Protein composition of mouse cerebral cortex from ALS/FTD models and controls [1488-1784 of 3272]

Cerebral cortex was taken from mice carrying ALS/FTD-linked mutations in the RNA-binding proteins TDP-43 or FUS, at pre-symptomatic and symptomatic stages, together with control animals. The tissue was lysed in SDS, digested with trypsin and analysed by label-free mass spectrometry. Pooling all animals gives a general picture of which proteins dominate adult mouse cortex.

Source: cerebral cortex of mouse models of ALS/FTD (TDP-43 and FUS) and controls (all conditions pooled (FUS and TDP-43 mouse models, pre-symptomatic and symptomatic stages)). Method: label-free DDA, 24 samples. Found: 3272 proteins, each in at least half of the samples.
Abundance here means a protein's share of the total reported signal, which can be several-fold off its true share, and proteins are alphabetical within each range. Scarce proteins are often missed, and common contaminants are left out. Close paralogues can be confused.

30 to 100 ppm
symbol	protein_id
Ablim1	Q8K4G5
Acsl3	Q9CZW4
Acss2	Q9QXG4
Adprh	P54923
Adsl	P54822
Agpat3	Q9D517
Ahsg	P29699
Ak4	Q9WUR9
Aldh1b1	Q9CZS1
Amotl2	Q8K371
Apeh	Q8R146
Arl8b	Q9CQW2
Astn1	Q61137
Atp6ap2	Q9CYN9
Bag6	Q9Z1R2
Banf1	O54962
Calu	O35887
Caprin1	Q60865
Cdh13	Q9WTR5
Cdipt	Q8VDP6
Cenpv	Q9CXS4
Chp1	P61022
Clip1	Q922J3
Clpp	O88696
Clvs1	Q9D4C9
Cnn3	Q9DAW9
Cntfr	O88507
Coq9	Q8K1Z0
Cox7b	P56393
Cryz	P47199
Csnk2a2	O54833
Cul5	Q9D5V5
Cyb5r1	Q9DB73
D430041D05Rik	F6ZGR6
Denr	Q9CQJ6
Dgkb	Q6NS52
Diras1	Q91Z61
Dlgap2	Q8BJ42
Dlgap3	Q6PFD5
Drg2	Q9QXB9
Echdc1	Q9D9V3
Eci2	Q9WUR2
Eif3e	P60229
Eif3l	Q8QZY1
Eif4e	P63073
Epm2aip1	Q8VEH5
Etf1	Q8BWY3
Ethe1	Q9DCM0
Fam162a	Q9D6U8
Fam98b	Q80VD1
Farsa	Q8C0C7
Fgf1	P61148
Flad1	Q8R123
Fubp1	Q91WJ8
Gabbr1	Q9WV18
Gabbr2	Q80T41
Gart	Q64737
Gclc	P97494
Gclm	O09172
Ggct	Q9D7X8
Gm6793	B2RXM2
Gmpr	Q9DCZ1
Gnai3	Q9DC51
Gng13	Q9JMF3
Gnl1	P36916
Gorasp2	Q99JX3
Gpx1	P11352
Gripap1	Q8VD04
Grm5	Q3UVX5
Gspt1	Q8R050
Gstk1	Q9DCM2
Gstm7	Q80W21
Gucy1b1	O54865
Gyg1	Q9R062
Hapln4	Q80WM4
Hdlbp	Q8VDJ3
Hectd4	E9Q2E4
Hexb	P20060
Hint2	Q9D0S9
Hpx	Q91X72
Huwe1	Q7TMY8
Iars1	Q8BU30
Idi1	P58044
Ilf3	Q9Z1X4
Impact	O55091
Inpp4a	Q9EPW0
Iqsec2	Q5DU25
Isyna1	Q9JHU9
Kars	Q8R2P8
Khdrbs3	Q9R226
Kpna3	O35344
Kras	P32883
Lamp5	Q9D387
Lcp1	Q61233
Lingo1	Q9D1T0
Llgl1	Q80Y17
Lrrc7	Q80TE7
Lrrfip2	Q91WK0
Lynx1	P0DP60
Macroh2a2	Q8CCK0
Marcksl1	P28667
Mark2	Q05512
Mat2b	Q99LB6
Mccc1	Q99MR8
Mcts1	Q9DB27
Mcu	Q3UMR5
Me2	Q99KE1
Mlc1	Q8VHK5
Mob4	Q6PEB6
Mtap	Q9CQ65
Mtatp6	P00848
Mtfr1l	Q9CWE0
Mtnd1	P03888
Mtx1	P47802
Myadm	O35682
Nans	Q99J77
Ndufb2	Q9CPU2
Nf1	Q04690
Nfs1	Q9Z1J3
Nfu1	Q9QZ23
Ngef	Q8CHT1
Nlgn2	Q69ZK9
Nmral1	Q8K2T1
Nol3	Q9D1X0
Nomo1	Q6GQT9
Nova1	Q9JKN6
Nptx1	Q62443
Nudt2	P56380
Ociad1	Q9CRD0
Olfm1	O88998
Pak3	Q61036
Pck2	Q8BH04
Pdk1	Q8BFP9
Pdk2	Q9JK42
Pfdn5	Q9WU28
Pfdn6	Q03958
Pgls	Q9CQ60
Phactr1	Q2M3X8
Picalm	Q7M6Y3
Pitpnm1	O35954
Pitpnm2	Q6ZPQ6
Plcl1	Q3USB7
Plin3	Q9DBG5
Pnpo	Q91XF0
Ppp1cc	P63087
Ppp6c	Q9CQR6
Ppt1	O88531
Praf2	Q9JIG8
Prkacb	P68181
Prkca	Q4VA93
Prpsap2	Q8R574
Psmb7	P70195
Psmd14	O35593
Psmd7	P26516
Psmd9	Q9CR00
Ptgds	O09114
Ptprs	B0V2N1
Pycr3	Q9DCC4
Q91V76	Q91V76
Qki	Q9QYS9
Rab3gap1	Q80UJ7
Rab4b	Q91ZR1
Rab5b	P61021
Rab6a	P35279
Rab8a	P55258
Ralgapa1	Q6GYP7
Rap1gap2	Q5SVL6
Rapgef2	Q8CHG7
Rbbp4	Q60972
Rbm14	Q8C2Q3
Rbp1	Q00915
Rgs6	Q9Z2H2
Rgs7bp	Q8BQP9
Rheb	Q921J2
Rpl21	O09167
Rpl28	P41105
Rpl34	Q9D1R9
Rpl36a	P83882
Rps7	P62082
RTRAF	Q9CQE8
Ruvbl1	P60122
S100a13	P97352
Sec13	Q9D1M0
Sec23a	Q01405
Sec24c	G3X972
Selenbp1/Selenbp2	P17563
Shisa7	Q8C3Q5
Slc27a4	Q91VE0
Slc7a14	Q8BXR1
Smap2	Q7TN29
Snta1	Q61234
Snu13	Q9D0T1
Snx12	O70493
Srm	Q64674
Stoml2	Q99JB2
Stum	Q0VBF8
Stxbp5l	Q5DQR4
Stxbp6	Q8R3T5
Syt12	Q920N7
Tbc1d24	Q3UUG6
Tfrc	Q62351
Them4	Q3UUI3
Timm10	P62073
Tmed10	Q9D1D4
Tmed7	E9Q7G1
Tmem11	Q8BK08
Tmem30a	Q8VEK0
Tmem33	Q9CR67
Tmpo	Q61029
Tnpo2	Q99LG2
Tpd52	Q62393
Trappc3	O55013
Tsc22d1	P62500
Tsg101	Q61187
Tsr2	Q8C8T8
Ttc7b	E9Q6P5
Ttr	P07309
Ube2v2	Q9D2M8
Ubr4	A2AN08
Vbp1	P61759
Vps26a	P40336
Xpnpep1	Q6P1B1

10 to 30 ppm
gene_name	accession
Acaca	Q5SWU9
Acadsb	Q9DBL1
Actr10	Q9QZB7
Adissp	Q9D1K7
Aldh4a1	Q8CHT0
Arpp19	P56212
Camkk2	Q8C078
Chmp6	P0C0A3
Cpne5	Q8JZW4
Cpt1a	P97742
Crat	P47934
Dlgap1	Q9D415
Dlgap4	B1AZP2
Eif1/Eif1b	P48024
Eif3d	O70194
Eif3k	Q9DBZ5
Enoph1	Q8BGB7
Epha4	Q03137
FAM120A	Q6A0A9
Fam136a	Q9CR98
Fgg	Q8VCM7
Flna	Q8BTM8
Fsd1	Q7TPM6
Gjc3	Q921C1
Glra1	Q64018
Grk2	Q99MK8
Grm2	Q14BI2
Hint3	Q9CPS6
Hsd17b11	Q9EQ06
Htt	P42859
Lamp1	P11438
Lypla1	P97823
Mapk8ip3	Q9ESN9
Mccc2	Q3ULD5
Micos10	Q7TNS2
Mien1	Q9CQ86
Mmut	P16332
Ndufaf2	Q59J78
Nedd8	P29595
Nit2	Q9JHW2
Ociad2	Q9D8W7
Pdap1	Q3UHX2
Pef1	Q8BFY6
Pepd	Q11136
Pfdn1	Q9CWM4
Pip4k2c	Q91XU3
Plppr4	Q7TME0
Ppp1r2	Q9DCL8
Psmd8	Q9CX56
Ptgr3	Q8BGC4
Rab23	P35288
Rps15	P62843
S100a10	P08207
Shroom2	A2ALU4
Sipa1l1	Q8C0T5
Slc25a46	Q9CQS4
Slc44a2	Q8BY89
Slc9a6	A1L3P4
Snrpb/Snrpn	P27048
Snrpd1	P62315
Strn4	P58404
Susd2	Q9DBX3
Syn3	Q8JZP2
Tbc1d10b	Q8BHL3
Tmx4	Q8C0L0
Trio	Q0KL02
Tsfm	Q9CZR8
Uba2	Q9Z1F9
Ube3a	O08759
Ubfd1	Q78JW9
Uchl5	Q9WUP7
Ufc1	Q9CR09
Uggt1	Q6P5E4
Vgf	Q0VGU4
Vps52	Q8C754